## Polar metabolites in human glioblastoma cells after 8 hours of creatine kinase inhibitor versus untreated

Cultured human glioblastoma cells were treated for 8 hours with a covalent creatine kinase inhibitor or left untreated. Their polar metabolites were then compared by HILIC mass spectrometry. Creatine kinase transfers phosphate from ATP to creatine to form the energy buffer phosphocreatine. The study reports that blocking it reduces migration and increases glutathione synthesis.

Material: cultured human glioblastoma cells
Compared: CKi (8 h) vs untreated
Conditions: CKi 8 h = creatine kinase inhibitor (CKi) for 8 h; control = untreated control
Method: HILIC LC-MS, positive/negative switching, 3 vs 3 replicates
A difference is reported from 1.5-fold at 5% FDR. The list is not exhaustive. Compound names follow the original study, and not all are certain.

Of 148 compounds compared, 6 were higher and 6 lower in “CKi 8 h” than in “control”.

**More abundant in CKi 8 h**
molecule,fold_change,same_direction_in
6-Phosphogluconic acid,16×,3/3
Cystine,8.5×,3/3
Galactonic acid or Gluconic acid,6.4×,3/3
5'-Methylthioadenosine,2.2×,3/3
CDP,2.2×,3/3
Pyridoxal,2×,3/3

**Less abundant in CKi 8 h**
metabolite,fold_change,same_direction_in
dCTP,4.9×,3/3
Phosphocreatine,2.7×,3/3
2-Hydroxybutyric acid or 3-Hydroxybutyric acid,2.3×,3/3
Aspartic acid,2.2×,3/3
Carnitine,2.1×,3/3

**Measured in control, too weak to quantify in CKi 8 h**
molecule,replicates_detected
Orotic acid,3/3

Phosphocreatine falls, in line with blocked creatine kinase. 6-Phosphogluconic acid and cystine rise strongly, pointing to more pentose phosphate pathway flux and more uptake of the glutathione precursor cystine. dCTP drops, and orotic acid is not detected in treated cells, suggesting an effect on pyrimidine nucleotide synthesis.